== STMN1 (Stathmin), Bos taurus ==

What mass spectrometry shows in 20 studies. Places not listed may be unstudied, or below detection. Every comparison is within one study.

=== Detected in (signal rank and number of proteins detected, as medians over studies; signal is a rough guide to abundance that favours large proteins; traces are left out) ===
- MDBK cells: rank 160 of 3100 (1 study)
- testis: rank 230 of 4400 (1 study)
- MDBK cells (Bos taurus with Caprine alphaherpesvirus 1): rank 210 of 3100 (1 study)
- soft palate epithelial cells (Bos taurus with Foot-and-mouth disease virus): rank 220 of 2400 (1 study)
- blastocyst: rank 220 of 2300 (1 study)
- vitreous humor: rank 300 of 1200 (1 study)
- cerebral cortex: rank 340 of 1200 (1 study)
- cumulus cells: rank 470 of 2100 (1 study)
- rumen wall: rank 290 of 560 (1 study)
- oocytes: rank 330 of 700 (2 studies, 210 to 450)
- arcuate nucleus: rank 840 of 4300 (1 study)
- anterior pituitary: rank 810 of 3800 (1 study)
- myoblasts: rank 940 of 4800 (1 study)
- granulosa cells: rank 900 of 4100 (1 study)
- endometrial epithelial cells: rank 590 of 1700 (1 study)
- corpus luteum: rank 610 of 1700 (1 study)
- embryo: rank 1100 of 1700 (1 study)
- rumen epithelium: rank 1700 of 3000 (1 study)

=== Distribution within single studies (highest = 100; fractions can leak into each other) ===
- ovarian cortex decellularized extracellular matrix 100, ovarian medulla decellularized extracellular matrix 94, oviduct decellularized extracellular matrix 47, endometrium decellularized extracellular matrix 40

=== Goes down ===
- estrous cycle day 8-12 vs day 5-7 — corpus luteum of German Fleckvieh dairy cows — 1.9× (n=8)
- conventional differentiation medium vs undifferentiated myoblasts in myoblast medium — primary bovine myoblast lines derived from skeletal muscle and expanded in culture — 2.3× (n=2)

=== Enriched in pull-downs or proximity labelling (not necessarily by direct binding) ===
- anti-alpha4s pull-down vs OX8 control antibody pull-down — immunoprecipitates from bovine testis — 6× (n=4)